**Protein content of the tendon end of the mouse soleus muscle (1 to 329 of 3623)**

The distal end of the mouse soleus was cut off by hand as the tendon part of the muscle, next to the junction and central muscle parts. Tendon is a dense collagen-rich tissue made by tenocytes, and a small hand-cut piece at the end of a muscle carries some muscle fibres and blood with it.

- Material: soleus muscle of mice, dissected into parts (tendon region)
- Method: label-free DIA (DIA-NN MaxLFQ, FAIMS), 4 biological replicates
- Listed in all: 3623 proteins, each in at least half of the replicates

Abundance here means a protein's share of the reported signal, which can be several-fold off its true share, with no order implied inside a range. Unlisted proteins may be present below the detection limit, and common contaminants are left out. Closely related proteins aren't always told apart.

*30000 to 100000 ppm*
gene name	protein
Col1a1	Collagen alpha-1(I) chain
Hba	Hemoglobin subunit alpha
Myh7	Myosin-7

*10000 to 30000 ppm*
gene	name
Acta1	Actin, alpha skeletal muscle
Alb	Albumin
Col1a2	Collagen alpha-2(I) chain
Dcn	Decorin
Fmod	Fibromodulin
Gapdh	Glyceraldehyde-3-phosphate dehydrogenase
Myh2	Myosin-2
Myl2	Myosin regulatory light chain 2, ventricular/cardiac muscle isoform
Ogn	Mimecan
Prelp	Prolargin

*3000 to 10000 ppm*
gene	protein name
Actn2	Alpha-actinin-2
Aldoa	Fructose-bisphosphate aldolase A
Anxa2	Annexin A2
Apoa1	Apolipoprotein A-I
Aspn	Asporin
Atp2a1	Sarcoplasmic/endoplasmic reticulum calcium ATPase 1
Atp5f1b	ATP synthase F(1) complex catalytic subunit beta, mitochondrial
Bgn	Biglycan
Ckmt2	Creatine kinase S-type, mitochondrial
Col12a1	Collagen alpha-1(XII) chain
Col6a1	Collagen alpha-1(VI) chain
Cpa3	Mast cell carboxypeptidase A
Des	Desmin
Eno3	Beta-enolase
Fabp3	Fatty acid-binding protein, heart
H1-0	Histone H1.0
H1-2	Histone H1.2
H1-5	Histone H1.5
H2bc9/H2bc4	Histone H2B type 1-H
H3-5/H3-3a	Histone H3.3C
Hbb-b1	Hemoglobin subunit beta-1
Lmna	Prelamin-A/C
Mb	Myoglobin
Mdh1	Malate dehydrogenase, cytoplasmic
Mdh2	Malate dehydrogenase, mitochondrial
Myh1	Myosin-1
Myl1	Myosin light chain 1/3, skeletal muscle isoform
Myl11	Myosin regulatory light chain 11
Myl3	Myosin light chain 3
Serpina3k	Serine protease inhibitor A3K
Slc25a4	ADP/ATP translocase 1
Tf	Serotransferrin
Tnni1	Troponin I, slow skeletal muscle
Tnnt3	Troponin T, fast skeletal muscle
Tpm2	Tropomyosin beta chain
Tpm3	Tropomyosin alpha-3 chain
Vim	Vimentin

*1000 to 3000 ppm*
symbol	description
Acadm	Medium-chain specific acyl-CoA dehydrogenase, mitochondrial
Acadvl	Very long-chain specific acyl-CoA dehydrogenase, mitochondrial
Aco2	Aconitate hydratase, mitochondrial
Acsl1	Long-chain-fatty-acid--CoA ligase 1
Actb/Actg1	Actin, cytoplasmic 1
Actn4	Alpha-actinin-4
Adgb	Androglobin
Akr1b1	Aldo-keto reductase family 1 member B1
Aldh2	Aldehyde dehydrogenase, mitochondrial
Aldh6a1	Methylmalonate-semialdehyde/malonate-semialdehyde dehydrogenase [acylating], mitochondrial
Anxa5	Annexin A5
Anxa6	Annexin A6
Aoc3	Amine oxidase [copper-containing] 3
Asb6	Ankyrin repeat and SOCS box protein 6
Atp2a2	Sarcoplasmic/endoplasmic reticulum calcium ATPase 2
Atp5f1a	ATP synthase F(1) complex subunit alpha, mitochondrial
Atp5f1c	ATP synthase F(1) complex subunit gamma, mitochondrial
Atp5me	ATP synthase F(0) complex subunit e, mitochondrial
Atp5pb	ATP synthase peripheral stalk subunit b, mitochondrial
Atp5po	ATP synthase peripheral stalk subunit OSCP, mitochondrial
Ca3	Carbonic anhydrase 3
Calr	Calreticulin
Casq1	Calsequestrin-1
Cavin1	Caveolae-associated protein 1
Ces1d	Carboxylesterase 1D
Cilp2	Cartilage intermediate layer protein 2
Cisd1	CDGSH iron-sulfur domain-containing protein 1
Ckm	Creatine kinase M-type
Col5a2	Collagen alpha-2(V) chain
Comp	Cartilage oligomeric matrix protein
Cryab	Alpha-crystallin B chain
Decr1	2,4-dienoyl-CoA reductase [(3E)-enoyl-CoA-producing], mitochondrial
Dlat	Dihydrolipoyllysine-residue acetyltransferase component of pyruvate dehydrogenase complex, mitochondrial
Dld	Dihydrolipoyl dehydrogenase, mitochondrial
Eef1a1	Elongation factor 1-alpha 1
Eef1a2	Elongation factor 1-alpha 2
Ehd2	EH domain-containing protein 2
Eif5a	Eukaryotic translation initiation factor 5A-1
Eno1	Alpha-enolase
Etfb	Electron transfer flavoprotein subunit beta
Fabp4	Fatty acid-binding protein, adipocyte
Fasn	Fatty acid synthase
Fga	Fibrinogen alpha chain
Fh	Fumarate hydratase, mitochondrial
Fhl1	Four and a half LIM domains protein 1
Flnc	Filamin-C
Gatd3	Glutamine amidotransferase-like class 1 domain-containing protein 3, mitochondrial
Glo1	Lactoylglutathione lyase
Got1	Aspartate aminotransferase, cytoplasmic
Got2	Aspartate aminotransferase, mitochondrial
Gpd1	Glycerol-3-phosphate dehydrogenase [NAD(+)], cytoplasmic
Gpi	Glucose-6-phosphate isomerase
Gsn	Gelsolin
Gstm1	Glutathione S-transferase Mu 1
H2ac15	Histone H2A type 1-K
H4c1	Histone H4
Hadha	Trifunctional enzyme subunit alpha, mitochondrial
Hadhb	Trifunctional enzyme subunit beta, mitochondrial
Hbb-b2	Hemoglobin subunit beta-2
Hsp90ab1	Heat shock protein HSP 90-beta
Hspa8	Heat shock cognate 71 kDa protein
Hspb1	Heat shock protein beta-1
Hspd1	60 kDa heat shock protein, mitochondrial
Idh2	Isocitrate dehydrogenase [NADP], mitochondrial
Kera	Keratocan
Kif13a	Kinesin-like protein KIF13A
Ldb3	LIM domain-binding protein 3
Ldha	L-lactate dehydrogenase A chain
Ldhb	L-lactate dehydrogenase B chain
Lgals1	Galectin-1
Lum	Lumican
Mcpt4	Mast cell protease 4
Myh3	Myosin-3
Myh4	Myosin-4
Myh8	Myosin-8
Myl6b	Myosin light chain 6B
Myom1	Myomesin-1
Myot	Myotilin
Myoz1	Myozenin-1
Ndufa4	Cytochrome c oxidase subunit NDUFA4
Ndufc2	NADH dehydrogenase [ubiquinone] 1 subunit C2
Nme2	Nucleoside diphosphate kinase B
Nt5e	5'-nucleotidase
Oxct1	Succinyl-CoA:3-ketoacid coenzyme A transferase 1, mitochondrial
P4hb	Protein disulfide-isomerase
Pdha1	Pyruvate dehydrogenase E1 component subunit alpha, somatic form, mitochondrial
Pdhb	Pyruvate dehydrogenase E1 component subunit beta, mitochondrial
Pgam2	Phosphoglycerate mutase 2
Pgk1	Phosphoglycerate kinase 1
Plec	Plectin
Ppia	Peptidyl-prolyl cis-trans isomerase A
Prdx1	Peroxiredoxin-1
Prdx2	Peroxiredoxin-2
Psap	Prosaposin
Pygm	Glycogen phosphorylase, muscle form
Rplp2	Large ribosomal subunit protein P2
Sdha	Succinate dehydrogenase [ubiquinone] flavoprotein subunit, mitochondrial
Sdhb	Succinate dehydrogenase [ubiquinone] iron-sulfur subunit, mitochondrial
Serpina1d	Alpha-1-antitrypsin 1-4
Sod2	Superoxide dismutase [Mn], mitochondrial
Sptbn1	Spectrin beta chain, non-erythrocytic 1
Sucla2	Succinate--CoA ligase [ADP-forming] subunit beta, mitochondrial
Thbs4	Thrombospondin-4
Tnni2	Troponin I, fast skeletal muscle
Tnnt1	Troponin T, slow skeletal muscle
Tpi1	Triosephosphate isomerase
Tpm1	Tropomyosin alpha-1 chain
Ttn	Titin
Ttr	Transthyretin
Tufm	Elongation factor Tu, mitochondrial
Txn	Thioredoxin
Uqcrc2	Cytochrome b-c1 complex subunit 2, mitochondrial
Uqcrfs1	Cytochrome b-c1 complex subunit Rieske, mitochondrial
Uqcrq	Cytochrome b-c1 complex subunit 8
Vdac1	Non-selective voltage-gated ion channel VDAC1
Vdac3	Non-selective voltage-gated ion channel VDAC3
Ywhag	14-3-3 protein gamma

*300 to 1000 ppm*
gene	description
Acaa2	3-ketoacyl-CoA thiolase, mitochondrial
Acadl	Long-chain specific acyl-CoA dehydrogenase, mitochondrial
Acat1	Acetyl-CoA acetyltransferase, mitochondrial
Acot13	Acyl-coenzyme A thioesterase 13
Actn1	Alpha-actinin-1
Actr1b	Beta-centractin
Ak1	Adenylate kinase isoenzyme 1
Ak2	Adenylate kinase 2, mitochondrial
Aldh4a1	Delta-1-pyrroline-5-carboxylate dehydrogenase, mitochondrial
Anpep	Aminopeptidase N
Anxa1	Annexin A1
Apoa4	Apolipoprotein A-IV
Arl8b	ADP-ribosylation factor-like protein 8B
Atp5f1d	ATP synthase F(1) complex subunit delta, mitochondrial
Atp5mg	ATP synthase F(0) complex subunit g, mitochondrial
C3	Complement C3
Ca2	Carbonic anhydrase 2
Calu	Calumenin
Canx	Calnexin
Cap1	Adenylyl cyclase-associated protein 1
Casq2	Calsequestrin-2
Cat	Catalase
Cavin2	Caveolae-associated protein 2
Cavin3	Caveolae-associated protein 3
Cct8	T-complex protein 1 subunit theta
Cdh13	Cadherin-13
Cfl2	Cofilin-2
Ckb	Creatine kinase B-type
Cltc	Clathrin heavy chain 1
Cma1	Chymase
Col11a2	Collagen alpha-2(XI) chain
Col6a2	Collagen alpha-2(VI) chain
Cox4i1	Cytochrome c oxidase subunit 4 isoform 1, mitochondrial
Cox5a	Cytochrome c oxidase subunit 5A, mitochondrial
Cox5b	Cytochrome c oxidase subunit 5B, mitochondrial
Cox6b1	Cytochrome c oxidase subunit 6B1
Cox6c	Cytochrome c oxidase subunit 6C
Cox7a2	Cytochrome c oxidase subunit 7A2, mitochondrial
Csrp3	Cysteine and glycine-rich protein 3
Ctsd	Cathepsin D
Cyb5r3	NADH-cytochrome b5 reductase 3
Cyc1	Cytochrome c1, heme protein, mitochondrial
Cycs	Cytochrome c, somatic
Dhrs4	Dehydrogenase/reductase SDR family member 4
Dnttip2	Deoxynucleotidyltransferase terminal-interacting protein 2
Dpysl2	Dihydropyrimidinase-related protein 2
Echs1	Enoyl-CoA hydratase, mitochondrial
Eci1	Enoyl-CoA delta isomerase 1, mitochondrial
Eef2	Elongation factor 2
Etfdh	Electron transfer flavoprotein-ubiquinone oxidoreductase, mitochondrial
Fetub	Fetuin-B
Flna	Filamin-A
Gatad2b	Transcriptional repressor p66-beta
Glud1	Glutamate dehydrogenase 1, mitochondrial
Gnb2	Guanine nucleotide-binding protein G(I)/G(S)/G(T) subunit beta-2
Gpx1	Glutathione peroxidase 1
Gpx3	Glutathione peroxidase 3
Gsto1	Glutathione S-transferase omega-1
Gstp1	Glutathione S-transferase P 1
Gyg1	Glycogenin-1
Hadh	Hydroxyacyl-coenzyme A dehydrogenase, mitochondrial
Hmgb1	High mobility group protein B1
Hnrnpa2b1	Heterogeneous nuclear ribonucleoproteins A2/B1
Hnrnpu	Heterogeneous nuclear ribonucleoprotein U
Hsp90b1	Endoplasmin
Hspa5	Endoplasmic reticulum chaperone BiP
Hspa9	Stress-70 protein, mitochondrial
Hspe1	10 kDa heat shock protein, mitochondrial
Ibsp	Integrin-binding sialoprotein
Idh3a	Isocitrate dehydrogenase [NAD] subunit alpha, mitochondrial
Idh3g	Isocitrate dehydrogenase [NAD] subunit gamma 1, mitochondrial
Igkc	Immunoglobulin kappa constant
Immt	MICOS complex subunit Mic60
Ivd	Isovaleryl-CoA dehydrogenase, mitochondrial
Kng1	Kininogen-1
Lasp1	LIM and SH3 domain protein 1
Lmnb1	Lamin-B1
Map4	Microtubule-associated protein 4
Marcks	Myristoylated alanine-rich C-kinase substrate
Me1	NADP-dependent malic enzyme
Mfge8	Lactadherin
Msn	Moesin
Mvp	Major vault protein
Mybpc2	Myosin-binding protein C, fast-type
Myh11	Myosin-11
Myh9	Myosin-9
Myom3	Myomesin-3
Myoz2	Myozenin-2
Ndrg2	Protein NDRG2
Ndufa5	NADH dehydrogenase [ubiquinone] 1 alpha subcomplex subunit 5
Ndufab1	Acyl carrier protein, mitochondrial
Ndufb11	NADH dehydrogenase [ubiquinone] 1 beta subcomplex subunit 11, mitochondrial
Ndufb3	NADH dehydrogenase [ubiquinone] 1 beta subcomplex subunit 3
Ndufs1	NADH-ubiquinone oxidoreductase 75 kDa subunit, mitochondrial
Ndufs4	NADH dehydrogenase [ubiquinone] iron-sulfur protein 4, mitochondrial
Ndufv2	NADH dehydrogenase [ubiquinone] flavoprotein 2, mitochondrial
Ogdh	2-oxoglutarate dehydrogenase complex component E1
Park7	Parkinson disease protein 7 homolog
Pc	Pyruvate carboxylase, mitochondrial
Pdia3	Protein disulfide-isomerase A3
Pdlim5	PDZ and LIM domain protein 5
Pebp1	Phosphatidylethanolamine-binding protein 1
Pfkm	ATP-dependent 6-phosphofructokinase, muscle type
Pgd	6-phosphogluconate dehydrogenase, decarboxylating
Pgm1	Phosphoglucomutase-1
Phb1	Prohibitin 1
Phb2	Prohibitin-2
Pkm	Pyruvate kinase PKM
Postn	Periostin
Ppib	Peptidyl-prolyl cis-trans isomerase B
Prdx3	Thioredoxin-dependent peroxide reductase, mitochondrial
Prdx5	Peroxiredoxin-5, mitochondrial
Prdx6	Peroxiredoxin-6
Ptbp1	Polypyrimidine tract-binding protein 1
Pzp	Pregnancy zone protein
Rab11b	Ras-related protein Rab-11B
Rap1b	Ras-related protein Rap-1b
Reep5	Receptor expression-enhancing protein 5
Rpl17	Large ribosomal subunit protein uL22
Rpl22	Large ribosomal subunit protein eL22
Rpl27	Large ribosomal subunit protein eL27
Rpl28	Large ribosomal subunit protein eL28
Rps16	Small ribosomal subunit protein uS9
Rps18	Small ribosomal subunit protein uS13
Rps20	Small ribosomal subunit protein uS10
Rps25	Small ribosomal subunit protein eS25
Rps3	Small ribosomal subunit protein uS3
Rps3a	Small ribosomal subunit protein eS1
S100a4	Protein S100-A4
Sec31b	Protein transport protein Sec31B
Selenbp1	Methanethiol oxidase
Serpina1b	Alpha-1-antitrypsin 1-2
Serpina1e	Alpha-1-antitrypsin 1-5
Serpinb6	Serpin B6
Serpinc1	Antithrombin-III
Slc25a12	Electrogenic aspartate/glutamate antiporter SLC25A12, mitochondrial
Slc25a3	Solute carrier family 25 member 3
Slc25a5	ADP/ATP translocase 2
Slc4a1	Band 3 anion transport protein
Smyd1	Histone-lysine N-methyltransferase Smyd1
Sod1	Superoxide dismutase [Cu-Zn]
Sod3	Extracellular superoxide dismutase [Cu-Zn]
Sptan1	Spectrin alpha chain, non-erythrocytic 1
Srl	Sarcalumenin
Ssr1	Translocon-associated protein subunit alpha
Suclg1	Succinate--CoA ligase [ADP/GDP-forming] subunit alpha, mitochondrial
Tagln	Transgelin
Taldo1	Transaldolase
Tgfbi	Transforming growth factor-beta-induced protein ig-h3
Thbs1	Thrombospondin-1
Tkt	Transketolase
Tuba1b/Tuba1a/Tuba1c	Tubulin alpha-1B chain
Tubb4b	Tubulin beta-4B chain
Uba1	Ubiquitin-like modifier-activating enzyme 1
Ubb/Ubc/Rps27a/…	Polyubiquitin-B
Ugp2	UTP--glucose-1-phosphate uridylyltransferase
Uqcrc1	Cytochrome b-c1 complex subunit 1, mitochondrial
Vat1	Synaptic vesicle membrane protein VAT-1 homolog
Vcl	Vinculin
Vcp	Transitional endoplasmic reticulum ATPase
Vtn	Vitronectin
Wdr1	WD repeat-containing protein 1

Tendon matrix proteins such as collagens I and XII, prolargin, fibromodulin, decorin, biglycan, mimecan and asporin rank high. Myosins, actin and other contractile proteins remain prominent, and haemoglobin, albumin, transferrin and apolipoprotein A-I are abundant, so this piece carries muscle fibres and blood as well as tendon. Mast cell carboxypeptidase A is also detected.